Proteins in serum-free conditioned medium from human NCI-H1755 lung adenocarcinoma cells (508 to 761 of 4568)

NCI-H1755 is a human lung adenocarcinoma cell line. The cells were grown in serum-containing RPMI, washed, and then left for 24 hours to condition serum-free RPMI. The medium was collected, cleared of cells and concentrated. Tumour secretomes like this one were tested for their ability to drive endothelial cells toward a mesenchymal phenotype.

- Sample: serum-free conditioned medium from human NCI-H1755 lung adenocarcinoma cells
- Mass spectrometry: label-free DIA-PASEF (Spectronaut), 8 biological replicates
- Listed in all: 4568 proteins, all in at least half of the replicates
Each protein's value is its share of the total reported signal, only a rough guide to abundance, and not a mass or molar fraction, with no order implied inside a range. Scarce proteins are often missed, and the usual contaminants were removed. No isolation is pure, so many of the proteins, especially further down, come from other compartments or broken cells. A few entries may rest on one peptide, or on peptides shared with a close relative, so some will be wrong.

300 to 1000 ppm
- ALDH1A1 – Aldehyde dehydrogenase 1A1 [P00352] — usual location: cytoplasm and cytosol
- APEH – Acylamino-acid-releasing enzyme [P13798] — usual location: cytoplasm
- ATP6AP1 – V-type proton ATPase subunit S1 [Q15904] — usual location: endoplasmic reticulum and cytoplasmic vesicle
- CCT5 – T-complex protein 1 subunit epsilon [P48643] — usual location: cytoplasm and cytoskeleton
- CDV3 – Protein CDV3 homolog [Q9UKY7] — usual location: cytoplasm
- DHX15 – ATP-dependent RNA helicase DHX15 [O43143] — usual location: nucleus and nucleolus
- DPP3 – Dipeptidyl peptidase 3 [Q9NY33] — usual location: cytoplasm and cytosol
- ECH1 – Delta(3,5)-Delta(2,4)-dienoyl-CoA isomerase, mitochondrial [Q13011] — usual location: mitochondrion and peroxisome
- EIF2S1 – Eukaryotic translation initiation factor 2 subunit 1 [P05198] — usual location: cytoplasm and stress granule
- EIF5 – Eukaryotic translation initiation factor 5 [P55010] — usual location: cytoplasm
- FASN – Fatty acid synthase [P49327] — usual location: cytoplasm and melanosome
- FKBP1A – Peptidyl-prolyl cis-trans isomerase FKBP1A [P62942] — usual location: cytoplasm and cytosol
- GNPDA1 – Glucosamine-6-phosphate deaminase 1 [P46926] — usual location: cytoplasm
- HABP2 – Factor VII-activating protease [Q14520] — usual location: secreted
- HEXA – Beta-hexosaminidase subunit alpha [P06865] — usual location: lysosome
- HIBADH – 3-hydroxyisobutyrate dehydrogenase, mitochondrial [P31937] — usual location: mitochondrion
- HLA-A – HLA class I histocompatibility antigen, A alpha chain [P04439] — usual location: cell membrane and endoplasmic reticulum
- HTRA3 – Serine protease HTRA3 [P83110] — usual location: secreted
- ILF2 – Interleukin enhancer-binding factor 2 [Q12905] — usual location: nucleus and nucleolus
- IQGAP1 – Ras GTPase-activating-like protein IQGAP1 [P46940] — usual location: cell membrane and nucleus
- KRT19 – Keratin, type I cytoskeletal 19 [P08727]
- PPA1 – Inorganic pyrophosphatase [Q15181] — usual location: cytoplasm
- RAP1B – Ras-related protein Rap-1b [P61224] — usual location: cell membrane and cytoplasm
- SEMA3B – Semaphorin-3B [Q13214] — usual location: secreted and endoplasmic reticulum
- SEPTIN7 – Septin-7 [Q16181] — usual location: cytoplasm and chromosome
- SLIT1 – Slit homolog 1 protein [O75093] — usual location: secreted
- SRSF3 – Serine/arginine-rich splicing factor 3 [P84103] — usual location: nucleus and cytoplasm
- TNFRSF12A – Tumor necrosis factor receptor superfamily member 12A [Q9NP84] — usual location: membrane
- TPD52L2 – Tumor protein D54 [O43399]
- TRAP1 – Heat shock protein 75 kDa, mitochondrial [Q12931] — usual location: mitochondrion
- TRIOBP – TRIO and F-actin-binding protein [Q9H2D6] — usual location: nucleus and cytoplasm
- UGP2 – UTP--glucose-1-phosphate uridylyltransferase [Q16851] — usual location: cytoplasm

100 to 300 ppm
- AARS1 – Alanine--tRNA ligase, cytoplasmic [P49588] — usual location: cytoplasm and nucleus
- ACO2 – Aconitate hydratase, mitochondrial [Q99798] — usual location: mitochondrion
- ACOT13 – Acyl-coenzyme A thioesterase 13 [Q9NPJ3] — usual location: cytoplasm and cytosol
- ACOT7 – Cytosolic acyl coenzyme A thioester hydrolase [O00154] — usual location: cytoplasm and cytosol
- ACP1 – Low molecular weight phosphotyrosine protein phosphatase [P24666] — usual location: cytoplasm
- ADAM10 – Disintegrin and metalloproteinase domain-containing protein 10 [O14672] — usual location: cell membrane and Golgi
- ADAM9 – Disintegrin and metalloproteinase domain-containing protein 9 [Q13443] — usual location: cell membrane and secreted
- ADK – Adenosine kinase [P55263] — usual location: nucleus and cytoplasm
- ADSL – Adenylosuccinate lyase [P30566]
- AHCYL2 – Adenosylhomocysteinase 3 [Q96HN2] — usual location: cytoplasm and microsome
- AKR1C2 – Aldo-keto reductase family 1 member C2 [P52895] — usual location: cytoplasm and cytosol
- ALDH9A1 – 4-trimethylaminobutyraldehyde dehydrogenase [P49189] — usual location: cytoplasm and cytosol
- ALS2CL – ALS2 C-terminal-like protein [Q60I27] — usual location: cytoplasm
- AMIGO2 – Amphoterin-induced protein 2 [Q86SJ2] — usual location: cell membrane and nucleus
- ANP32B – Acidic leucine-rich nuclear phosphoprotein 32 family member B [Q92688] — usual location: nucleus and cytoplasm
- ANXA3 – Annexin A3 [P12429]
- AP2B1 – AP-2 complex subunit beta [P63010] — usual location: cell membrane and membrane
- API5 – Apoptosis inhibitor 5 [Q9BZZ5] — usual location: nucleus and cytoplasm
- APRT – Adenine phosphoribosyltransferase [P07741] — usual location: cytoplasm
- ARCN1 – Coatomer subunit delta [P48444] — usual location: cytoplasm and Golgi
- ATP5F1A – ATP synthase F(1) complex subunit alpha, mitochondrial [P25705] — usual location: mitochondrion and cell membrane
- BCAP31 – B-cell receptor-associated protein 31 [P51572] — usual location: endoplasmic reticulum
- BLM – RecQ-like DNA helicase BLM [P54132] — usual location: nucleus
- BROX – BRO1 domain-containing protein BROX [Q5VW32] — usual location: nucleus
- BZW1 – eIF5-mimic protein 2 [Q7L1Q6]
- C1QBP – Complement component 1 Q subcomponent-binding protein, mitochondrial [Q07021] — usual location: mitochondrion and nucleus
- CACYBP – Calcyclin-binding protein [Q9HB71] — usual location: nucleus and cytoplasm
- CAPN1 – Calpain-1 catalytic subunit [P07384] — usual location: cytoplasm and cell membrane
- CAPN2 – Calpain-2 catalytic subunit [P17655] — usual location: cytoplasm and cell membrane
- CAPNS1 – Calpain small subunit 1 [P04632] — usual location: cytoplasm and cell membrane
- CBR3 – Carbonyl reductase [NADPH] 3 [O75828] — usual location: cytoplasm
- CCT3 – T-complex protein 1 subunit gamma [P49368] — usual location: cytoplasm
- CCT7 – T-complex protein 1 subunit eta [Q99832] — usual location: cytoplasm
- CD109 – CD109 antigen [Q6YHK3] — usual location: cell membrane
- CDC27 – Cell division cycle protein 27 homolog [P30260] — usual location: nucleus and cytoplasm
- CDC37 – Hsp90 co-chaperone Cdc37 [Q16543] — usual location: cytoplasm
- CDK1 – Cyclin-dependent kinase 1 [P06493] — usual location: nucleus and cytoplasm
- CDK18 – Cyclin-dependent kinase 18 [Q07002]
- CES1 – Liver carboxylesterase 1 [P23141] — usual location: endoplasmic reticulum and cytoplasm
- CFH – Complement factor H [P08603] — usual location: secreted
- CFI – Complement factor I [P05156] — usual location: secreted and extracellular space
- CIAPIN1 – Anamorsin [Q6FI81] — usual location: cytoplasm and nucleus
- CMPK1 – UMP-CMP kinase [P30085] — usual location: nucleus and cytoplasm
- CNBP – CCHC-type zinc finger nucleic acid binding protein [P62633] — usual location: nucleus and cytoplasm
- COL18A1 – Collagen alpha-1(XVIII) chain [P39060] — usual location: secreted and extracellular space
- COL3A1 – Collagen alpha-1(III) chain [P02461] — usual location: secreted and extracellular space
- COL8A1 – Collagen alpha-1(VIII) chain [P27658] — usual location: secreted and extracellular space
- COPZ1 – Coatomer subunit zeta-1 [P61923] — usual location: cytoplasm and Golgi
- CORO1B – Coronin-1B [Q9BR76] — usual location: cytoplasm and cytoskeleton
- CPNE1 – Copine-1 [Q99829] — usual location: nucleus and cytoplasm
- CTBS – Di-N-acetylchitobiase [Q01459] — usual location: lysosome
- CTC1 – CST complex subunit CTC1 [Q2NKJ3] — usual location: nucleus and chromosome
- CTSZ – Cathepsin Z [Q9UBR2] — usual location: lysosome
- CUTA – Protein CutA [O60888]
- DARS1 – Aspartate--tRNA ligase, cytoplasmic [P14868] — usual location: cytoplasm and cytosol
- DAZAP1 – DAZ-associated protein 1 [Q96EP5] — usual location: cytoplasm and nucleus
- DBN1 – Drebrin [Q16643] — usual location: cytoplasm and cell projection
- DDAH2 – Putative hydrolase DDAH2 [O95865] — usual location: cytoplasm and mitochondrion
- DDX1 – ATP-dependent RNA helicase DDX1 [Q92499] — usual location: nucleus and cytoplasm
- DNAJC9 – DnaJ homolog subfamily C member 9 [Q8WXX5] — usual location: nucleus and cytoplasm
- DSG2 – Desmoglein-2 [Q14126] — usual location: cell membrane and cell junction
- DUT – Deoxyuridine 5'-triphosphate nucleotidohydrolase, mitochondrial [P33316] — usual location: nucleus and mitochondrion
- ECI1 – Enoyl-CoA delta isomerase 1, mitochondrial [P42126] — usual location: mitochondrion
- EFHD2 – EF-hand domain-containing protein D2 [Q96C19] — usual location: membrane raft
- EIF1AX – Eukaryotic translation initiation factor 1A, X-chromosomal [P47813] — usual location: cytoplasm
- EIF1B/EIF1 – Eukaryotic translation initiation factor 1b [O60739]
- EIF2S3 – Eukaryotic translation initiation factor 2 subunit 3 [P41091] — usual location: cytoplasm and cytosol
- EIF3F – Eukaryotic translation initiation factor 3 subunit F [O00303] — usual location: cytoplasm
- EIF3J – Eukaryotic translation initiation factor 3 subunit J [O75822] — usual location: cytoplasm
- EIF4E – Eukaryotic translation initiation factor 4E [P06730] — usual location: cytoplasm and p-body
- EIF4H – Eukaryotic translation initiation factor 4H [Q15056] — usual location: cytoplasm and perinuclear region
- EIF5B – Eukaryotic translation initiation factor 5B [O60841] — usual location: cytoplasm
- ELAVL1 – ELAV-like protein 1 [Q15717] — usual location: cytoplasm and nucleus
- ELOB – Elongin-B [Q15370] — usual location: nucleus
- ELOC – Elongin-C [Q15369] — usual location: nucleus
- ENAH – Protein enabled homolog [Q8N8S7] — usual location: cytoplasm and cytoskeleton
- FBLN1 – Fibulin-1 [P23142] — usual location: secreted and extracellular space
- FKBP2 – Peptidyl-prolyl cis-trans isomerase FKBP2 [P26885] — usual location: endoplasmic reticulum
- GALNT12 – Polypeptide N-acetylgalactosaminyltransferase 12 [Q8IXK2] — usual location: Golgi
- GBA1 – Lysosomal acid glucosylceramidase [P04062] — usual location: lysosome
- GBE1 – 1,4-alpha-glucan-branching enzyme [Q04446]
- GCLC – Glutamate--cysteine ligase catalytic subunit [P48506]
- GGCT – Gamma-glutamylcyclotransferase [O75223]
- GNB2 – Guanine nucleotide-binding protein G(I)/G(S)/G(T) subunit beta-2 [P62879] — usual location: cytoplasm and perinuclear region
- GRB2 – Growth factor receptor-bound protein 2 [P62993] — usual location: nucleus and cytoplasm
- GRPEL1 – GrpE protein homolog 1, mitochondrial [Q9HAV7] — usual location: mitochondrion
- GSPT1 – Eukaryotic peptide chain release factor GTP-binding subunit ERF3A [P15170]
- GSS – Glutathione synthetase [P48637]
- H1-3 – Histone H1.3 [P16402] — usual location: nucleus and chromosome
- H3-7 – Histone H3-7 [Q5TEC6] — usual location: nucleus and chromosome
- HADH – Hydroxyacyl-coenzyme A dehydrogenase, mitochondrial [Q16836] — usual location: mitochondrion
- HAPLN1 – Hyaluronan and proteoglycan link protein 1 [P10915] — usual location: secreted and extracellular space
- HARS1 – Histidine--tRNA ligase, cytoplasmic [P12081] — usual location: cytoplasm
- HDAC2 – Histone deacetylase 2 [Q92769] — usual location: nucleus and cytoplasm
- HDLBP – Vigilin [Q00341] — usual location: cytoplasm and nucleus
- HK1 – Hexokinase-1 [P19367] — usual location: mitochondrion and cytoplasm
- HLA-C – HLA class I histocompatibility antigen, C alpha chain [P10321] — usual location: cell membrane and endoplasmic reticulum
- HMBS – Porphobilinogen deaminase [P08397] — usual location: cytoplasm and cytosol
- HMGB2 – High mobility group protein B2 [P26583] — usual location: nucleus and chromosome
- HMGN3 – High mobility group nucleosome-binding domain-containing protein 3 [Q15651] — usual location: nucleus
- HNRNPU – Heterogeneous nuclear ribonucleoprotein U [Q00839] — usual location: nucleus and chromosome
- HPRT1 – Hypoxanthine-guanine phosphoribosyltransferase [P00492] — usual location: cytoplasm
- HYOU1 – Hypoxia up-regulated protein 1 [Q9Y4L1] — usual location: endoplasmic reticulum
- IGFBP3 – Insulin-like growth factor-binding protein 3 [P17936] — usual location: secreted and nucleus
- IPO7 – Importin-7 [O95373] — usual location: cytoplasm and nucleus
- ISYNA1 – Inositol-3-phosphate synthase 1 [Q9NPH2] — usual location: cytoplasm
- KARS1 – Lysine--tRNA ligase [Q15046] — usual location: cytoplasm and cytosol
- KHDRBS1 – KH domain-containing, RNA-binding, signal transduction-associated protein 1 [Q07666] — usual location: nucleus and cytoplasm
- LAP3 – Cytosol aminopeptidase [P28838] — usual location: cytoplasm
- LSM6 – U6 snRNA-associated Sm-like protein LSm6 [P62312] — usual location: cytoplasm and nucleus
- LTBP2 – Latent-transforming growth factor beta-binding protein 2 [Q14767] — usual location: secreted and extracellular space
- MAD2L1 – Mitotic spindle assembly checkpoint protein MAD2A [Q13257] — usual location: nucleus and chromosome
- MCAM – Cell surface glycoprotein MUC18 [P43121] — usual location: membrane
- MCTS1 – Malignant T-cell-amplified sequence 1 [Q9ULC4] — usual location: cytoplasm
- MRPL46 – Large ribosomal subunit protein mL46 [Q9H2W6] — usual location: mitochondrion
- MT2A/MT1G/MT1X – Metallothionein-2 [P02795]
- MUC16 – Mucin-16 [Q8WXI7] — usual location: cell membrane and secreted
- MYDGF – Myeloid-derived growth factor [Q969H8] — usual location: secreted and endoplasmic reticulum
- MYOF – Myoferlin [Q9NZM1] — usual location: cell membrane and nucleus
- NAP1L1 – Nucleosome assembly protein 1-like 1 [P55209] — usual location: nucleus and melanosome
- NIBAN2 – Protein Niban 2 [Q96TA1] — usual location: cytoplasm and cytosol
- NIF3L1 – NIF3-like protein 1 [Q9GZT8] — usual location: cytoplasm and nucleus
- NQO2 – Ribosyldihydronicotinamide dehydrogenase [quinone] [P16083] — usual location: cytoplasm
- NRCAM – Neuronal cell adhesion molecule [Q92823] — usual location: cell membrane and cell projection
- NSFL1C – NSFL1 cofactor p47 [Q9UNZ2] — usual location: nucleus and Golgi
- NT5E – 5'-nucleotidase [P21589] — usual location: cell membrane
- NUDT5 – ADP-sugar pyrophosphatase [Q9UKK9] — usual location: nucleus
- OCIAD1 – OCIA domain-containing protein 1 [Q9NX40] — usual location: endosome
- OTUB1 – Ubiquitin thioesterase OTUB1 [Q96FW1] — usual location: cytoplasm
- PAFAH1B3 – Platelet-activating factor acetylhydrolase IB subunit alpha1 [Q15102] — usual location: cytoplasm
- PAPSS1 – Bifunctional 3'-phosphoadenosine 5'-phosphosulfate synthase 1 [O43252]
- PCBD1 – Pterin-4-alpha-carbinolamine dehydratase [P61457] — usual location: cytoplasm and nucleus
- PCNP – PEST proteolytic signal-containing nuclear protein [Q8WW12] — usual location: nucleus
- PDAP1 – 28 kDa heat- and acid-stable phosphoprotein [Q13442]
- PDLIM1 – PDZ and LIM domain protein 1 [O00151] — usual location: cytoplasm and cytoskeleton
- PDLIM5 – PDZ and LIM domain protein 5 [Q96HC4] — usual location: postsynaptic density and presynapse
- PFDN1 – Prefoldin subunit 1 [O60925]
- PFDN2 – Prefoldin subunit 2 [Q9UHV9] — usual location: nucleus and cytoplasm
- PFDN5 – Prefoldin subunit 5 [Q99471] — usual location: nucleus and cytoplasm
- PGLS – 6-phosphogluconolactonase [O95336] — usual location: cytoplasm
- PGM2 – Phosphopentomutase [Q96G03] — usual location: cytoplasm and cytosol
- PLS3 – Plastin-3 [P13797] — usual location: cytoplasm
- PPP1R14B – Protein phosphatase 1 regulatory subunit 14B [Q96C90] — usual location: cytoplasm
- PPP3CA – Protein phosphatase 3 catalytic subunit alpha [Q08209] — usual location: cytoplasm and cell membrane
- PRNP – Major prion protein [P04156] — usual location: cell membrane and Golgi
- PRPF19 – Pre-mRNA-processing factor 19 [Q9UMS4] — usual location: nucleus and nucleoplasm
- PRTFDC1 – Phosphoribosyltransferase domain-containing protein 1 [Q9NRG1]
- PSMB8 – Proteasome subunit beta type-8 [P28062] — usual location: cytoplasm and nucleus
- PSMC1 – 26S proteasome regulatory subunit 4 [P62191] — usual location: cytoplasm and nucleus
- PSMD2 – 26S proteasome non-ATPase regulatory subunit 2 [Q13200]
- PSMD3 – 26S proteasome non-ATPase regulatory subunit 3 [O43242]
- PTPA – Serine/threonine-protein phosphatase 2A activator [Q15257] — usual location: cytoplasm and nucleus
- PTPRG – Receptor-type tyrosine-protein phosphatase gamma [P23470] — usual location: membrane
- PVR – Poliovirus receptor [P15151] — usual location: cell membrane and secreted
- RAB18 – Ras-related protein Rab-18 [Q9NP72] — usual location: endoplasmic reticulum and Golgi
- RAB1A – Ras-related protein Rab-1A [P62820] — usual location: Golgi and endoplasmic reticulum
- RAB5A – Ras-related protein Rab-5A [P20339] — usual location: cell membrane and early endosome membrane
- RANGAP1 – Ran GTPase-activating protein 1 [P46060] — usual location: cytoplasm and nucleus
- RBM8A – RNA-binding protein 8A [Q9Y5S9] — usual location: nucleus and cytoplasm
- RCC2 – Protein RCC2 [Q9P258] — usual location: nucleus and nucleolus
- RHOA – Transforming protein RhoA [P61586] — usual location: cell membrane and cytoplasm
- RILPL1 – RILP-like protein 1 [Q5EBL4] — usual location: cytoplasm and cytosol
- RPL11 – Large ribosomal subunit protein uL5 [P62913] — usual location: nucleus and nucleolus
- RPL13A – Large ribosomal subunit protein uL13 [P40429] — usual location: cytoplasm
- RPL17 – Large ribosomal subunit protein uL22 [P18621] — usual location: cytoplasm
- RPL23A – Large ribosomal subunit protein uL23 [P62750] — usual location: cytoplasm and nucleus
- RPL34 – Large ribosomal subunit protein eL34 [P49207] — usual location: cytoplasm and cytosol
- RPL35A – Large ribosomal subunit protein eL33 [P18077] — usual location: cytoplasm
- RPL4 – Large ribosomal subunit protein uL4 [P36578] — usual location: cytoplasm
- RPL5 – Large ribosomal subunit protein uL18 [P46777] — usual location: cytoplasm and nucleus
- RPL7 – Large ribosomal subunit protein uL30 [P18124] — usual location: cytoplasm
- RPS10 – Small ribosomal subunit protein eS10 [P46783] — usual location: cytoplasm and nucleus
- RPS15 – Small ribosomal subunit protein uS19 [P62841] — usual location: cytoplasm
- RPS15A – Small ribosomal subunit protein uS8 [P62244] — usual location: cytoplasm and nucleus
- RPS2 – Small ribosomal subunit protein uS5 [P15880] — usual location: cytoplasm and nucleus
- RPS20 – Small ribosomal subunit protein uS10 [P60866] — usual location: cytoplasm
- RPS4X – Small ribosomal subunit protein eS4, X isoform [P62701] — usual location: cytoplasm and nucleus
- RPS6 – Small ribosomal subunit protein eS6 [P62753] — usual location: cytoplasm and nucleus
- RPS9 – Small ribosomal subunit protein uS4 [P46781] — usual location: cytoplasm and nucleus
- RSF1 – Remodeling and spacing factor 1 [Q96T23] — usual location: nucleus
- RUVBL1 – RuvB-like 1 [Q9Y265] — usual location: nucleus and nucleoplasm
- SAE1 – SUMO-activating enzyme subunit 1 [Q9UBE0] — usual location: nucleus
- SARNP – SAP domain-containing ribonucleoprotein [P82979] — usual location: nucleus
- SCG2 – Secretogranin-2 [P13521] — usual location: secreted
- SDC1 – Syndecan-1 [P18827] — usual location: membrane and secreted
- SEPTIN11 – Septin-11 [Q9NVA2] — usual location: cytoplasm and cytoskeleton
- SERPINB1 – Leukocyte elastase inhibitor [P30740] — usual location: secreted and cytoplasm
- SF3B3 – Splicing factor 3B subunit 3 [Q15393] — usual location: nucleus
- SFN – 14-3-3 protein sigma [P31947] — usual location: cytoplasm and nucleus
- SHISA5 – Protein shisa-5 [Q8N114] — usual location: endoplasmic reticulum and nucleus
- SIPA1L1 – Signal-induced proliferation-associated 1-like protein 1 [O43166] — usual location: cytoplasm and cytoskeleton
- SKP1 – S-phase kinase-associated protein 1 [P63208]
- SLC39A10 – Zinc transporter ZIP10 [Q9ULF5] — usual location: cell membrane and apical cell membrane
- SNRPB – Small nuclear ribonucleoprotein-associated proteins B and B' [P14678] — usual location: cytoplasm and cytosol
- SRXN1 – Sulfiredoxin-1 [Q9BYN0] — usual location: cytoplasm
- ST6GAL2 – Beta-galactoside alpha-2,6-sialyltransferase 2 [Q96JF0] — usual location: Golgi
- STRAP – Serine-threonine kinase receptor-associated protein [Q9Y3F4] — usual location: cytoplasm and nucleus
- SUB1 – Activated RNA polymerase II transcriptional coactivator p15 [P53999] — usual location: nucleus
- SUGT1 – Protein SGT1 homolog [Q9Y2Z0] — usual location: cytoplasm and nucleus
- TBCA – Tubulin-specific chaperone A [O75347] — usual location: cytoplasm and cytoskeleton
- TBL1X – F-box-like/WD repeat-containing protein TBL1X [O60907] — usual location: nucleus
- TCEA1 – Transcription elongation factor A protein 1 [P23193] — usual location: nucleus
- TGFB1 – Transforming growth factor beta-1 proprotein [P01137] — usual location: secreted and extracellular space
- TMA7 – Translation machinery-associated protein 7 [Q9Y2S6]
- TUBA1C – Tubulin alpha-1C chain [Q9BQE3] — usual location: cytoplasm and cytoskeleton
- TUFM – Elongation factor Tu, mitochondrial [P49411] — usual location: mitochondrion
- UBA2 – SUMO-activating enzyme subunit 2 [Q9UBT2] — usual location: cytoplasm and nucleus
- UBE2A – Ubiquitin-conjugating enzyme E2 A [P49459] — usual location: late endosome and lysosome
- UBE2M – NEDD8-conjugating enzyme Ubc12 [P61081]
- UBE2V2 – Ubiquitin-conjugating enzyme E2 variant 2 [Q15819]
- UFD1 – Ubiquitin recognition factor in ER-associated degradation protein 1 [Q92890] — usual location: nucleus and cytoplasm
- UFM1 – Ubiquitin-fold modifier 1 [P61960] — usual location: nucleus and cytoplasm
- VAPA – Vesicle-associated membrane protein-associated protein A [Q9P0L0] — usual location: endoplasmic reticulum and cell membrane
- VASN – Vasorin [Q6EMK4] — usual location: membrane and secreted
- VCAN – Versican core protein [P13611] — usual location: secreted and extracellular space
- VGF – Neurosecretory protein VGF [O15240] — usual location: secreted and cytoplasmic vesicle
- VPS35 – Vacuolar protein sorting-associated protein 35 [Q96QK1] — usual location: cytoplasm and membrane
- XPNPEP1 – Xaa-Pro aminopeptidase 1 [Q9NQW7] — usual location: cytoplasm and cytosol
- YIPF3 – Protein YIPF3 [Q9GZM5] — usual location: cell membrane and cytoplasm
- ZBTB40 – Zinc finger and BTB domain-containing protein 40 [Q9NUA8] — usual location: nucleus
- ZFYVE19 – Abscission/NoCut checkpoint regulator [Q96K21] — usual location: cytoplasm and cytoskeleton
- ZNF207 – BUB3-interacting and GLEBS motif-containing protein ZNF207 [O43670] — usual location: nucleus and chromosome